Choline Kinase C (ckc-1), Caenorhabditis elegans

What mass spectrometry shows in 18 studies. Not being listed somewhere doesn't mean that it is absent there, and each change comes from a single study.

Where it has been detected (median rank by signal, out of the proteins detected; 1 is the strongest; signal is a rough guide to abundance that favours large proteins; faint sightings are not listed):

larva — #1500 of 3300 (1 study)
dauer larva — #1600 of 3100 (1 study)
whole organism — #2200 of 4500 (5 studies, 1500 to 2400)
whole body — #2500 of 5100 (4 studies, 1900 to 3100)
young adult — #2700 of 5200 (2 studies, 2200 to 3200)
whole animal — #2800 of 5000 (3 studies, 1100 to 3000)

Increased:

adult day 5 vs adult day 1 [single whole adult Caenorhabditis elegans worms]: 1.8-fold (n=11)

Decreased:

adult day 10 vs adult day 5 [single whole adult Caenorhabditis elegans worms]: 1.9-fold (n=10)
UV-B (60 mJ/cm2, 6 h) vs mock treatment [whole L1 larvae of Caenorhabditis elegans (wild type N2)]: 1.8-fold (n=5)
UV-B (60 mJ/cm2, 6 h) vs mock treatment [whole L1 larvae of Caenorhabditis elegans lin-52(n771) mutants]: 1.6-fold (n=5)
added Hsp17 vs no added chaperone [soluble fraction of lysate from non-synchronized hsp-17 deletion Caenorhabditis elegans heated at 37 °C]: 1.8-fold (n=4)
ncl-1 RNAi vs control RNAi at adult day 6 [whole adult Caenorhabditis elegans worms fed E. coli HT115]: 1.6-fold (n=5)
vhl-1(ok161) mutant vs wild type [young adult Caenorhabditis elegans worms]: 1.5-fold (n=3)